# Protein content of crude synaptosomes from adult wild-type mouse brain without cerebellum [1-229 of 1606]

Nerve terminals were isolated as a crude synaptosomal pellet by differential centrifugation of brain homogenate, with the cerebellum removed, from two-month-old male wild-type mice. These animals were the littermate controls in a study of a mouse carrying the R237W mutation in Dnm1, which encodes dynamin-1. Dynamin-1 is the neuronal GTPase that pinches off membrane during synaptic vesicle endocytosis, and mutations in it cause an epileptic encephalopathy.

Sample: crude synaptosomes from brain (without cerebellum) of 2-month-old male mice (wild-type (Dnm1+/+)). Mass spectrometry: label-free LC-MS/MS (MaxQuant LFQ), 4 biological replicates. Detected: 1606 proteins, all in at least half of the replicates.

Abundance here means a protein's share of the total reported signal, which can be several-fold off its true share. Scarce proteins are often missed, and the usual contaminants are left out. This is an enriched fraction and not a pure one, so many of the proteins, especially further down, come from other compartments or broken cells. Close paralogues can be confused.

| Gene | Protein id | Protein name | Share (%) |
| --- | --- | --- | --- |
| ACTB | P60712 | Actin, cytoplasmic 1 | 3.6 |
| Atp5f1b | P56480 | ATP synthase F(1) complex catalytic subunit beta, mitochondrial | 3.3 |
| Mbp | P04370 | Myelin basic protein | 3.3 |
| Atp5f1a | Q03265 | ATP synthase F(1) complex subunit alpha, mitochondrial | 3.1 |
| Tubb4b | P68372 | Tubulin beta-4B chain | 2.7 |
| Atp1a3 | Q6PIC6 | Sodium/potassium-transporting ATPase subunit alpha-3 | 2.6 |
| Tuba1a/Tuba3a | P68369 | Tubulin alpha-1A chain | 2.2 |
| Mdh2 | P08249 | Malate dehydrogenase, mitochondrial | 1.9 |
| Cnp | P16330 | 2',3'-cyclic-nucleotide 3'-phosphodiesterase | 1.5 |
| Camk2a | P11798 | Calcium/calmodulin-dependent protein kinase type II subunit alpha | 1.4 |
| Dpysl2 | O08553 | Dihydropyrimidinase-related protein 2 | 1.3 |
| Aco2 | Q99KI0 | Aconitate hydratase, mitochondrial | 1.3 |
| Sptan1 | P16546 | Spectrin alpha chain, non-erythrocytic 1 | 1.2 |
| Ckb | Q04447 | Creatine kinase B-type | 1.2 |
| Slc25a4 | P48962 | ADP/ATP translocase 1 | 1.2 |
| Got2 | P05202 | Aspartate aminotransferase, mitochondrial | 1.1 |
| Gapdh | P16858 | Glyceraldehyde-3-phosphate dehydrogenase | 1.1 |
| Cltc | Q68FD5 | Clathrin heavy chain 1 | 0.98 |
| Syn1 | O88935 | Synapsin-1 | 0.91 |
| Stxbp1 | O08599 | Syntaxin-binding protein 1 | 0.91 |
| Hspa8 | P63017 | Heat shock cognate 71 kDa protein | 0.9 |
| Vdac1 | Q60932 | Non-selective voltage-gated ion channel VDAC1 | 0.89 |
| Pkm | P52480 | Pyruvate kinase PKM | 0.85 |
| Hk1 | P17710 | Hexokinase-1 | 0.76 |
| Ckmt1 | P30275 | Creatine kinase U-type, mitochondrial | 0.73 |
| Eno1 | P17182 | Alpha-enolase | 0.72 |
| Sptbn1 | Q62261 | Spectrin beta chain, non-erythrocytic 1 | 0.69 |
| Cs | Q9CZU6 | Citrate synthase, mitochondrial | 0.68 |
| Atp1b1 | P14094 | Sodium/potassium-transporting ATPase subunit beta-1 | 0.67 |
| Cycs | P62898 | Cytochrome c, somatic | 0.66 |
| Uqcrc2 | Q9DB77 | Cytochrome b-c1 complex subunit 2, mitochondrial | 0.64 |
| Ywhaz | P63102 | 14-3-3 protein zeta/delta | 0.63 |
| Gnao1 | P18872 | Guanine nucleotide-binding protein G(o) subunit alpha | 0.63 |
| Ppia | P17742 | Peptidyl-prolyl cis-trans isomerase A | 0.62 |
| Hspd1 | P63038 | 60 kDa heat shock protein, mitochondrial | 0.61 |
| Aldoa | P05064 | Fructose-bisphosphate aldolase A | 0.61 |
| Tubb2a | Q7TMM9 | Tubulin beta-2A chain | 0.61 |
| Dnm1 | P39053 | Dynamin-1 | 0.59 |
| Glud1 | P26443 | Glutamate dehydrogenase 1, mitochondrial | 0.57 |
| Atp6v1a | P50516 | V-type proton ATPase catalytic subunit A | 0.54 |
| Nsf | P46460 | Vesicle-fusing ATPase | 0.51 |
| Atp1a1 | Q8VDN2 | Sodium/potassium-transporting ATPase subunit alpha-1 | 0.4 |
| Slc1a2 | P43006 | Excitatory amino acid transporter 2 | 0.4 |
| Atp1a2 | Q6PIE5 | Sodium/potassium-transporting ATPase subunit alpha-2 | 0.4 |
| Snap25 | P60879 | Synaptosomal-associated protein 25 | 0.4 |
| Cox4i1 | P19783 | Cytochrome c oxidase subunit 4 isoform 1, mitochondrial | 0.4 |
| Uqcrc1 | Q9CZ13 | Cytochrome b-c1 complex subunit 1, mitochondrial | 0.39 |
| Mdh1 | P14152 | Malate dehydrogenase, cytoplasmic | 0.39 |
| Slc25a3 | Q8VEM8 | Solute carrier family 25 member 3 | 0.39 |
| Acat1 | Q8QZT1 | Acetyl-CoA acetyltransferase, mitochondrial | 0.38 |
| Syt1 | P46096 | Synaptotagmin-1 | 0.36 |
| Atp5pb | Q9CQQ7 | ATP synthase peripheral stalk subunit b, mitochondrial | 0.36 |
| Aldoc | P05063 | Fructose-bisphosphate aldolase C | 0.36 |
| Syn2 | Q64332 | Synapsin-2 | 0.36 |
| Idh3a | Q9D6R2 | Isocitrate dehydrogenase [NAD] subunit alpha, mitochondrial | 0.35 |
| Thy1 | P01831 | Thy-1 membrane glycoprotein | 0.34 |
| Atp5po | Q9DB20 | ATP synthase peripheral stalk subunit OSCP, mitochondrial | 0.34 |
| Dld | O08749 | Dihydrolipoyl dehydrogenase, mitochondrial | 0.34 |
| Tubb5 | P99024 | Tubulin beta-5 chain | 0.33 |
| Pgk1 | P09411 | Phosphoglycerate kinase 1 | 0.33 |
| Glul | P15105 | Glutamine synthetase | 0.33 |
| Ndufs1 | Q91VD9 | NADH-ubiquinone oxidoreductase 75 kDa subunit, mitochondrial | 0.31 |
| Cox6c | Q9CPQ1 | Cytochrome c oxidase subunit 6C | 0.31 |
| Vdac2 | Q60930 | Non-selective voltage-gated ion channel VDAC2 | 0.3 |
| Got1 | P05201 | Aspartate aminotransferase, cytoplasmic | 0.3 |
| Gpi | P06745 | Glucose-6-phosphate isomerase | 0.29 |
| Eno2 | P17183 | Gamma-enolase | 0.29 |
| Atp5f1c | Q91VR2 | ATP synthase F(1) complex subunit gamma, mitochondrial | 0.29 |
| Hspa9 | P38647 | Stress-70 protein, mitochondrial | 0.28 |
| Pgam1 | Q9DBJ1 | Phosphoglycerate mutase 1 | 0.28 |
| MT-CO2 | Q38S35 | Cytochrome c oxidase subunit 2 | 0.28 |
| Stx1b | P61264 | Syntaxin-1B | 0.27 |
| Pdha1 | P35486 | Pyruvate dehydrogenase E1 component subunit alpha, somatic form, mitochondrial | 0.27 |
| Abat | P61922 | 4-aminobutyrate aminotransferase, mitochondrial | 0.26 |
| Camk2b | P28652 | Calcium/calmodulin-dependent protein kinase type II subunit beta | 0.26 |
| Slc25a12 | Q8BH59 | Electrogenic aspartate/glutamate antiporter SLC25A12, mitochondrial | 0.26 |
| Atp2b2 | Q9R0K7 | Plasma membrane calcium-transporting ATPase 2 | 0.26 |
| Atp5pd | Q9DCX2 | ATP synthase peripheral stalk subunit d, mitochondrial | 0.25 |
| Slc25a5 | P51881 | ADP/ATP translocase 2 | 0.25 |
| Atp6v1b2 | P62814 | V-type proton ATPase subunit B, brain isoform | 0.24 |
| Ogdh | Q60597 | 2-oxoglutarate dehydrogenase complex component E1 | 0.24 |
| TUBB3 | Q13509 | Tubulin beta-3 chain | 0.24 |
| Ywhab | Q9CQV8 | 14-3-3 protein beta/alpha | 0.24 |
| Ywhag | P61982 | 14-3-3 protein gamma | 0.24 |
| Gnb1 | P62874 | Guanine nucleotide-binding protein G(I)/G(S)/G(T) subunit beta-1 | 0.24 |
| Dpysl3 | Q62188 | Dihydropyrimidinase-related protein 3 | 0.24 |
| Septin7 | O55131 | Septin-7 | 0.23 |
| Ank2 | Q8C8R3 | Ankyrin-2 | 0.23 |
| Atp6v0a1 | Q9Z1G4 | V-type proton ATPase 116 kDa subunit a 1 | 0.23 |
| Bsn | O88737 | Protein bassoon | 0.22 |
| Idh3g | P70404 | Isocitrate dehydrogenase [NAD] subunit gamma 1, mitochondrial | 0.22 |
| Gdi1 | P50396 | Rab GDP dissociation inhibitor alpha | 0.22 |
| Gpd2 | Q64521 | Glycerol-3-phosphate dehydrogenase, mitochondrial | 0.22 |
| Hsp90aa1 | P07901 | Heat shock protein HSP 90-alpha | 0.22 |
| Dlg4 | Q62108 | Disks large homolog 4 | 0.21 |
| Crmp1 | P97427 | Dihydropyrimidinase-related protein 1 | 0.21 |
| Pdhb | Q9D051 | Pyruvate dehydrogenase E1 component subunit beta, mitochondrial | 0.21 |
| Sod2 | P09671 | Superoxide dismutase [Mn], mitochondrial | 0.21 |
| Tpi1 | P17751 | Triosephosphate isomerase | 0.21 |
| Prdx5 | P99029 | Peroxiredoxin-5, mitochondrial | 0.21 |
| Vamp2 | P63044 | Vesicle-associated membrane protein 2 | 0.21 |
| Oxct1 | Q9D0K2 | Succinyl-CoA:3-ketoacid coenzyme A transferase 1, mitochondrial | 0.21 |
| Cfl1 | P18760 | Cofilin-1 | 0.2 |
| Gls | D3Z7P3 | Glutaminase kidney isoform, mitochondrial | 0.2 |
| Ndufa9 | Q9DC69 | NADH dehydrogenase [ubiquinone] 1 alpha subcomplex subunit 9, mitochondrial | 0.2 |
| Tufm | Q8BFR5 | Elongation factor Tu, mitochondrial | 0.2 |
| Hspe1 | Q64433 | 10 kDa heat shock protein, mitochondrial | 0.2 |
| Ndufa10 | Q99LC3 | NADH dehydrogenase [ubiquinone] 1 alpha subcomplex subunit 10, mitochondrial | 0.19 |
| Immt | Q8CAQ8 | MICOS complex subunit Mic60 | 0.19 |
| Cyc1 | Q9D0M3 | Cytochrome c1, heme protein, mitochondrial | 0.19 |
| Vdac3 | Q60931 | Non-selective voltage-gated ion channel VDAC3 | 0.19 |
| Sirt2 | Q8VDQ8 | NAD-dependent protein deacetylase sirtuin-2 | 0.19 |
| Rab3a | P63011 | Ras-related protein Rab-3A | 0.19 |
| Sdha | Q8K2B3 | Succinate dehydrogenase [ubiquinone] flavoprotein subunit, mitochondrial | 0.18 |
| Ppp3ca | P63328 | Protein phosphatase 3 catalytic subunit alpha | 0.18 |
| Uqcrb | Q9D855 | Cytochrome b-c1 complex subunit 7 | 0.18 |
| Sfxn3 | Q91V61 | Sideroflexin-3 | 0.18 |
| Cox6b1 | P56391 | Cytochrome c oxidase subunit 6B1 | 0.17 |
| Ldhb | P16125 | L-lactate dehydrogenase B chain | 0.17 |
| Aldh5a1 | Q8BWF0 | Succinate-semialdehyde dehydrogenase, mitochondrial | 0.17 |
| Fh | P97807 | Fumarate hydratase, mitochondrial | 0.17 |
| Plp1 | P60202 | Myelin proteolipid protein | 0.17 |
| Dlat | Q8BMF4 | Dihydrolipoyllysine-residue acetyltransferase component of pyruvate dehydrogenase complex, mitochondrial | 0.17 |
| Atp5mf | P56135 | ATP synthase F(0) complex subunit f, mitochondrial | 0.17 |
| Atp6v1e1 | P50518 | V-type proton ATPase subunit E 1 | 0.17 |
| EEF1A1 | P68104 | Elongation factor 1-alpha 1 | 0.16 |
| Ncam1 | P13595 | Neural cell adhesion molecule 1 | 0.16 |
| Dync1h1 | Q9JHU4 | Cytoplasmic dynein 1 heavy chain 1 | 0.16 |
| Slc25a22 | Q9D6M3 | Mitochondrial glutamate carrier 1 | 0.16 |
| Sv2a | Q9JIS5 | Synaptic vesicle glycoprotein 2A | 0.16 |
| Phb2 | O35129 | Prohibitin-2 | 0.16 |
| Gpm6a | P35802 | Neuronal membrane glycoprotein M6-a | 0.16 |
| Mapt | P10637 | Microtubule-associated protein tau | 0.15 |
| Cntn1 | P12960 | Contactin-1 | 0.15 |
| Septin5 | Q9Z2Q6 | Septin-5 | 0.15 |
| Pc | Q05920 | Pyruvate carboxylase, mitochondrial | 0.15 |
| Sucla2 | Q9Z2I9 | Succinate--CoA ligase [ADP-forming] subunit beta, mitochondrial | 0.15 |
| Ldha | P06151 | L-lactate dehydrogenase A chain | 0.14 |
| Pacsin1 | Q61644 | Protein kinase C and casein kinase substrate in neurons protein 1 | 0.14 |
| Cox6a1 | P43024 | Cytochrome c oxidase subunit 6A1, mitochondrial | 0.14 |
| Atp2b1 | G5E829 | Plasma membrane calcium-transporting ATPase 1 | 0.14 |
| Snca | O55042 | Alpha-synuclein | 0.14 |
| Ywhae | P62259 | 14-3-3 protein epsilon | 0.14 |
| Ap2m1 | P84091 | AP-2 complex subunit mu | 0.14 |
| Ap2b1 | Q9DBG3 | AP-2 complex subunit beta | 0.14 |
| Sh3gl2 | Q62420 | Endophilin-A1 | 0.14 |
| Ap2a1 | P17426 | AP-2 complex subunit alpha-1 | 0.13 |
| Ndufv1 | Q91YT0 | NADH dehydrogenase [ubiquinone] flavoprotein 1, mitochondrial | 0.13 |
| Syngap1 | F6SEU4 | Ras/Rap GTPase-activating protein SynGAP | 0.13 |
| Atp5mg | Q9CPQ8 | ATP synthase F(0) complex subunit g, mitochondrial | 0.13 |
| Slc3a2 | P10852 | Amino acid transporter heavy chain SLC3A2 | 0.13 |
| Slc25a11 | Q9CR62 | Mitochondrial 2-oxoglutarate/malate carrier protein | 0.13 |
| Nipsnap1 | O55125 | Protein NipSnap homolog 1 | 0.13 |
| Tubb4a | Q9D6F9 | Tubulin beta-4A chain | 0.13 |
| Gstm1 | P10649 | Glutathione S-transferase Mu 1 | 0.13 |
| Ndufb4 | Q9CQC7 | NADH dehydrogenase [ubiquinone] 1 beta subcomplex subunit 4 | 0.12 |
| Ndufs2 | Q91WD5 | NADH dehydrogenase [ubiquinone] iron-sulfur protein 2, mitochondrial | 0.12 |
| Tuba4a | P68368 | Tubulin alpha-4A chain | 0.12 |
| Pebp1 | P70296 | Phosphatidylethanolamine-binding protein 1 | 0.12 |
| Uba1 | Q02053 | Ubiquitin-like modifier-activating enzyme 1 | 0.12 |
| Uqcrq | Q9CQ69 | Cytochrome b-c1 complex subunit 8 | 0.11 |
| Phb1 | P67778 | Prohibitin 1 | 0.11 |
| Dlst | Q9D2G2 | Dihydrolipoyllysine-residue succinyltransferase component of 2-oxoglutarate dehydrogenase complex, mitochondrial | 0.11 |
| Ywhaq | P68254 | 14-3-3 protein theta | 0.11 |
| Hsp90ab1 | P11499 | Heat shock protein HSP 90-beta | 0.11 |
| Dpysl5 | Q9EQF6 | Dihydropyrimidinase-related protein 5 | 0.11 |
| Nefl | P08551 | Neurofilament light polypeptide | 0.11 |
| Stx1a | O35526 | Syntaxin-1A | 0.1 |
| Atp1b2 | P14231 | Sodium/potassium-transporting ATPase subunit beta-2 | 0.1 |
| Gatd3 | Q9D172 | Glutamine amidotransferase-like class 1 domain-containing protein 3, mitochondrial | 0.1 |
| Ndufa4 | Q62425 | Cytochrome c oxidase subunit NDUFA4 | 0.1 |
| Bdh1 | Q80XN0 | D-beta-hydroxybutyrate dehydrogenase, mitochondrial | 0.1 |
| Actn1 | Q7TPR4 | Alpha-actinin-1 | 0.1 |
| Opa1 | P58281 | Dynamin-like GTPase OPA1, mitochondrial | 0.1 |
| Synj1 | Q8CHC4 | Synaptojanin-1 | 0.1 |
| Vcp | Q01853 | Transitional endoplasmic reticulum ATPase | 0.1 |
| Nefm | P08553 | Neurofilament medium polypeptide | 0.099 |
| Rac1 | P63001 | Ras-related C3 botulinum toxin substrate 1 | 0.098 |
| Srcin1 | Q9QWI6 | SRC kinase signaling inhibitor 1 | 0.098 |
| Suclg1 | Q9WUM5 | Succinate--CoA ligase [ADP/GDP-forming] subunit alpha, mitochondrial | 0.098 |
| Ywhah | P68510 | 14-3-3 protein eta | 0.098 |
| Atp5me | Q06185 | ATP synthase F(0) complex subunit e, mitochondrial | 0.096 |
| Tkt | P40142 | Transketolase | 0.096 |
| Sdhb | Q9CQA3 | Succinate dehydrogenase [ubiquinone] iron-sulfur subunit, mitochondrial | 0.095 |
| Nptn | P97300 | Neuroplastin | 0.095 |
| Ndufs3 | Q9DCT2 | NADH dehydrogenase [ubiquinone] iron-sulfur protein 3, mitochondrial | 0.094 |
| Ahcyl1 | Q80SW1 | S-adenosylhomocysteine hydrolase-like protein 1 | 0.093 |
| Hspa5 | P20029 | Endoplasmic reticulum chaperone BiP | 0.092 |
| Mag | P20917 | Myelin-associated glycoprotein | 0.092 |
| Atp2a2 | O55143 | Sarcoplasmic/endoplasmic reticulum calcium ATPase 2 | 0.091 |
| Atp6v1h | Q8BVE3 | V-type proton ATPase subunit H | 0.088 |
| Sod1 | P08228 | Superoxide dismutase [Cu-Zn] | 0.087 |
| Map6 | Q7TSJ2 | Microtubule-associated protein 6 | 0.086 |
| Pfkm | P47857 | ATP-dependent 6-phosphofructokinase, muscle type | 0.086 |
| Gnb2 | P62880 | Guanine nucleotide-binding protein G(I)/G(S)/G(T) subunit beta-2 | 0.086 |
| Septin11 | Q8C1B7 | Septin-11 | 0.086 |
| Cisd1 | Q91WS0 | CDGSH iron-sulfur domain-containing protein 1 | 0.085 |
| Ndufa8 | Q9DCJ5 | NADH dehydrogenase [ubiquinone] 1 alpha subcomplex subunit 8 | 0.083 |
| Tomm70 | Q9CZW5 | Mitochondrial import receptor subunit TOM70 | 0.083 |
| Arf1/Arf3/Arf2 | P84078 | ADP-ribosylation factor 1 | 0.083 |
| Snap91 | Q61548 | Clathrin coat assembly protein AP180 | 0.083 |
| Pclo | Q9QYX7 | Protein piccolo | 0.083 |
| Uchl1 | Q9R0P9 | Ubiquitin carboxyl-terminal hydrolase isozyme L1 | 0.082 |
| Rph3a | P47708 | Rabphilin-3A | 0.082 |
| Slc12a5 | Q91V14 | Solute carrier family 12 member 5 | 0.082 |
| Gstp1/Gstp2 | P19157 | Glutathione S-transferase P 1 | 0.081 |
| Atp6v0d1 | P51863 | V-type proton ATPase subunit d 1 | 0.079 |
| Prdx2 | Q61171 | Peroxiredoxin-2 | 0.079 |
| Ina | P46660 | Alpha-internexin | 0.078 |
| Myo5a | Q99104 | Unconventional myosin-Va | 0.076 |
| Ndufa6 | Q9CQZ5 | NADH dehydrogenase [ubiquinone] 1 alpha subcomplex subunit 6 | 0.076 |
| Rab6a | P35279 | Ras-related protein Rab-6A | 0.076 |
| Aldh6a1 | Q9EQ20 | Methylmalonate-semialdehyde/malonate-semialdehyde dehydrogenase [acylating], mitochondrial | 0.076 |
| Pygb | Q8CI94 | Glycogen phosphorylase, brain form | 0.074 |
| Septin3 | Q9Z1S5 | Neuronal-specific septin-3 | 0.074 |
| Plec | Q9QXS1 | Plectin | 0.073 |
| Ca2 | P00920 | Carbonic anhydrase 2 | 0.073 |
| Ap2a2 | P17427 | AP-2 complex subunit alpha-2 | 0.073 |
| Prkcg | P63318 | Protein kinase C gamma type | 0.073 |
| Prdx1 | P35700 | Peroxiredoxin-1 | 0.071 |
| Nme2 | Q01768 | Nucleoside diphosphate kinase B | 0.071 |
| Nipsnap2 | O55126 | Protein NipSnap homolog 2 | 0.071 |
| Fkbp1a | P26883 | Peptidyl-prolyl cis-trans isomerase FKBP1A | 0.07 |
| Ndufb10 | Q9DCS9 | NADH dehydrogenase [ubiquinone] 1 beta subcomplex subunit 10 | 0.07 |
| Napb | P28663 | Beta-soluble NSF attachment protein | 0.07 |
| Ppp2r1a | Q76MZ3 | Serine/threonine-protein phosphatase 2A 65 kDa regulatory subunit A alpha isoform | 0.07 |
| Prdx6 | O08709 | Peroxiredoxin-6 | 0.07 |
| Rab14 | Q91V41 | Ras-related protein Rab-14 | 0.069 |
| Ndrg2 | Q9QYG0 | Protein NDRG2 | 0.067 |

Mitochondrial ATP synthase subunits, citric acid cycle enzymes and the ADP/ATP translocase rank near the top, alongside neuronal and synaptic proteins such as synapsin-1, syntaxin-binding protein 1, CaMKII alpha, the neuronal Na+/K+-ATPase alpha-3 subunit and dynamin-1 itself. Myelin basic protein and CNP are also among the most abundant, outranking synaptic markers, because a crude synaptosomal pellet co-sediments myelin fragments and free mitochondria along with nerve terminals. Values are each protein's share of the total signal in a sample, not absolute amounts.